ITSN1 (intersectin 1 (SH3 domain protein)) in Equus caballus

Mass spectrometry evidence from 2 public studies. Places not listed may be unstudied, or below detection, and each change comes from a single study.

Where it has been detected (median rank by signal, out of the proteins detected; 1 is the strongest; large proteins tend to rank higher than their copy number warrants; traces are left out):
right atrium  #2300 of 4800 (1 study)
right ventricle  #2400 of 4600 (1 study)
left atrium  #2400 of 4500 (1 study)
left ventricle  #2500 of 4500 (1 study)
superficial digital flexor tendon  #2500 of 4600 (1 study)
common digital extensor tendon  #2300 of 3800 (1 study)
deep digital flexor tendon  #2400 of 3900 (1 study)